## LOC100333482, Tubulin polymerization-promoting protein, Danio rerio

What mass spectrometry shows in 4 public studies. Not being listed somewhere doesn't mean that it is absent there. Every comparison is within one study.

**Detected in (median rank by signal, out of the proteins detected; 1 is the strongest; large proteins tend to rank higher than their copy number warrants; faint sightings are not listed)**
* telencephalon  rank 150 of 700 (1 study)
* tectum and habenula  rank 230 of 720 (1 study)
* medulla oblongata  rank 270 of 580 (1 study)
* larva  rank 1000 of 6000 (1 study)
* eye  rank 1300 of 2700 (1 study)
* embryo  rank 2700 of 7700 (1 study)